**Mus musculus Galnt10, Polypeptide N-acetylgalactosaminyltransferase 10 [Q6P9S7]**

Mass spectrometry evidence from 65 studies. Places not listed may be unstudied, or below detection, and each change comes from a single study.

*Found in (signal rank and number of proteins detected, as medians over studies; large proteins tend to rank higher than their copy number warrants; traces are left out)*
tear fluid	#570 of 1300 (2 studies, 540 to 600)
colon epithelium (Mus musculus with Citrobacter rodentium)	#1500 of 6300 (1 study)
colon epithelial cells	#1600 of 5800 (4 studies, 1100 to 2200)
glomeruli	#2300 of 9700 (1 study)
proximal colon	#2000 of 5900 (1 study)
intestinal epithelial cells	#2200 of 7300 (1 study)
cerebrospinal fluid	#1300 of 2400 (2 studies, 940 to 1600)
distal colon	#2300 of 6000 (1 study)
intestinal crypts	#1900 of 4100 (1 study)
podocytes	#2300 of 5500 (2 studies, 880 to 3700)
large intestine	#2800 of 7300 (1 study)
colon	#3300 of 8800 (3 studies, 2800 to 5900)
calvaria	#2400 of 4600 (1 study)
spinal cord stem cell cultures	#2700 of 4900 (1 study)
small intestine epithelium	#2700 of 4900 (1 study)
kidney glomerulus	#3700 of 8800 (1 study)
fibroblasts	#3500 of 7900 (1 study)
CD8+ T cells	#3500 of 7400 (2 studies, 2900 to 4100)
sublingual gland	#2600 of 3900 (1 study)
sperm	#2900 of 4700 (2 studies, 2200 to 3600)
small intestine	#3600 of 6900 (1 study)
ileum	#3400 of 6100 (1 study)
MIN6 cells	#4100 of 8300 (1 study)
blood myeloid cells	#3500 of 6000 (1 study)
Paneth cells (Mus musculus with Salmonella enterica)	#3200 of 4600 (1 study)
intestine	#3400 of 5300 (2 studies, 1800 to 5000)
embryonic fibroblasts	#4000 of 6900 (8 studies, middle half 3500 to 4300)
glomerulus	#3600 of 5100 (2 studies, 2900 to 4200)
jejunum	#4500 of 7600 (2 studies, 2900 to 6100)
microglia	#4600 of 7400 (3 studies, 4400 to 6200)
pancreatic cancer cells	#4600 of 7100 (1 study)
CD4+ T cells	#4600 of 7200 (2 studies, 4200 to 5100)
spinal cord macrophages	#5100 of 8400 (1 study)
C2C12 cells	#4700 of 7200 (1 study)
thymus	#5500 of 8000 (1 study)

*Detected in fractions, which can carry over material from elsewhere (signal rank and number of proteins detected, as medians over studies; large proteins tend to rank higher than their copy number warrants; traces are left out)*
8661 pancreatic cancer cells, culture medium	#260 of 2600 (1 study)
brain endothelial cells, extracellular vesicles	#700 of 4900 (1 study)
9091 pancreatic cancer cells, culture medium	#530 of 2700 (1 study)
pancreatic cancer cells, culture medium	#800 of 2800 (1 study)

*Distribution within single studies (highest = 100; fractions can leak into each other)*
large intestine 100, small intestine 33, spleen 29, bone marrow 28, down to stomach 14
fractions of 4T1 cells: motile vesicles 100, blebbisomes 25, 2800 g pellet 23, large extracellular vesicles 7, down to small extracellular vesicles 7

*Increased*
6-AN/Cys@ZIF-8 (24 h) vs untreated, in mouse Hepa1-6 hepatoma cells: 2.1-fold (n=4)
Slc6a6 (TauT) knockout vs wild type, in Lin-negative leukemia stem cells sorted from spleens of leukemic mice: 2-fold (n=5)
osmotic stress (sucrose 450 mosm/L, 24 h) vs control medium, both mock transfected, in mouse embryonic fibroblast (MEF) cells: 1.5-fold (n=5)
osmotic stress (sucrose 450 mosm/L, 24 h) vs control medium, both Bpgm knockdown, in mouse embryonic fibroblast (MEF) cells: 1.8-fold (n=5)
Cmtr1 conditional knockout vs control, in FACS-sorted naive CD4 T cells from mouse lymph nodes: 3-fold (n=3)
early pachytene vs zygotene spermatocytes, in sorted male germ cells from mouse testis: quantified only in Early pachytene (n=3)

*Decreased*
trametinib plus nintedanib (3 days) vs untreated, in secreted proteins in concentrated culture supernatant of mouse 9091 pancreatic cancer cells: 2.6-fold (n=3)
trametinib plus nintedanib (7 days) vs untreated, in secreted proteins in concentrated culture supernatant of mouse 9091 pancreatic cancer cells: 3-fold (n=3)
CD3/CD28 stimulation for 48 h vs not stimulated, Foxk1 knockout, in CD8+ T cells from wild-type mice: 2-fold (n=4)
epithelial Dhps deletion vs floxed control, both infected with Citrobacter rodentium, in isolated colonic epithelial cells of mice: 2.6-fold (n=3)
treated vs untreated, in distal colon of mice: 2.1-fold (n=8)
day 3 vs day 0 of reprogramming, CYLD-deficient, in mouse embryonic fibroblasts and early iPSC colonies during reprogramming with Yamanaka factors: 1.7-fold (n=3)
450 mOsm/l medium vs 350 mOsm/l control, both at 37 °C, in quiescent primary lung fibroblasts from mice, grown to confluence in culture: 1.4-fold (n=2)
BB94 vs DMSO, in conditioned medium of cultured pancreatic cancer cells derived from KPCP mouse tumors: 1.5-fold (n=3)
treated vs untreated, in proximal colon of mice: 1.8-fold (n=8)
corneal abrasion (18 h) vs basal, in Pax6+/+ mice, in tears of adult female mice: 1.7-fold (n=5)

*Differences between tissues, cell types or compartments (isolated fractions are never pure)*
MoVes vs small EVs, in extracellular vesicles from mouse 4T1 breast cancer cells: 17-fold higher (n=3)
MoVes vs large EVs, in extracellular vesicles from mouse 4T1 breast cancer cells: 12-fold higher (n=3)
distal vs proximal colon epithelium, in Mus musculus: quantified only in proximal colon (n=4)
podocytes vs endothelial cells, in Mus musculus: 12-fold higher (n=5)